# Srpk3 (SRSF protein kinase 3) in Mus musculus [Q9Z0G2]

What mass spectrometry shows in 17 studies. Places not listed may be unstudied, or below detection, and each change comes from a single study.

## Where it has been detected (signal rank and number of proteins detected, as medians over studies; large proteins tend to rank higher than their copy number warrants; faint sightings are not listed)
skeletal muscle	#2500 of 5600 (4 studies, 2100 to 4100)
soleus muscle	#2900 of 5000 (2 studies, 2300 to 3500)
gastrocnemius muscle	#2700 of 4100 (3 studies, 2300 to 3500)

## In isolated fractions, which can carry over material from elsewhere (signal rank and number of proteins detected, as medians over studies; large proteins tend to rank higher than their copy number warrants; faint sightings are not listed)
skeletal muscle, insoluble fraction	#70 of 1800 (1 study)

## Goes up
primary B cells from mouse lymph nodes | MYCi361 vs untreated, both activated | 2-fold (n=3)
hearts of adult C57BL/6J mice | Alpk3 W1538X mutant (control AAV9) vs wild type | 2-fold (n=5)
NP-40 soluble fraction of left ventricles of 14-17 week old mice | Rbm20 knockout vs wild type | 1.4-fold (n=4)

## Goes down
primary B cells from mouse lymph nodes, activated in culture | LPS + IL-4 stimulation vs naive | 5-fold (n=3)
primary B cells from mouse lymph nodes | activated vs naive | 7.5-fold (n=3)
CD19+ B cells sorted from lymph nodes of adult C57BL/6 mice | LPS and IL-4 (24 h) vs naive | 1.7-fold (n=3)
splenic CD23+ B cells from mice, purified and stimulated in vitro | TLR9 ligand added vs none, in wild-type B cells stimulated with anti-IgM and anti-CD40 | 1.8-fold (n=4)
splenic CD23+ B cells from mice, purified and stimulated in vitro | TLR9 ligand added vs none, in Rock1 knockout B cells stimulated with anti-IgM and anti-CD40 | 1.5-fold (n=4)
B cells purified from lymph nodes of adult C57BL/6 mice | anti-CD40 + IL-4 (40 h) vs naive | 6-fold (n=3)
B cells purified from lymph nodes of adult C57BL/6 mice | anti-IgM (40 h) vs naive | 5.6-fold (n=3)
B cells purified from lymph nodes of adult C57BL/6 mice | anti-IgM + anti-CD40 (40 h) vs naive | 11-fold (n=3)
B cells purified from lymph nodes of adult C57BL/6 mice | anti-IgM + anti-CD40 + IL-4 (40 h) vs naive | 18-fold (n=3)
B cells purified from lymph nodes of adult C57BL/6 mice | anti-IgM + IL-4 (40 h) vs naive | 12-fold (n=3)
C2C12 mouse myotubes | T-cadherin siRNA vs control siRNA | 1.6-fold (n=4)
heart tissue of mice | heterozygous Chchd10 mutant knock-in vs wild type | 1.5-fold (n=4)
right ventricle of mice | Pkp2 conditional knockout vs control | 1.3-fold (n=5)

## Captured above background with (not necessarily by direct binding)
TRAP eluates from hearts of RiboTag mice | HA ribosome pull-down vs control without HA, after transverse aortic constriction | 2.1-fold (n=4)